== PGP Glycerol-3-phosphate phosphatase, Felis catus ==

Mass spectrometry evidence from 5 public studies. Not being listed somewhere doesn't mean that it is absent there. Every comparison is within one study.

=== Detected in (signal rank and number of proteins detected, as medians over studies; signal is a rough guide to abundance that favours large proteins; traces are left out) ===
- skeletal muscle; no. 400 of 2100 (1 study)
- blood serum; no. 510 of 1600 (1 study)
- brain; no. 480 of 1300 (1 study)
- oocytes; no. 990 of 3200 (1 study)
- renal cortex; no. 1400 of 2600 (1 study)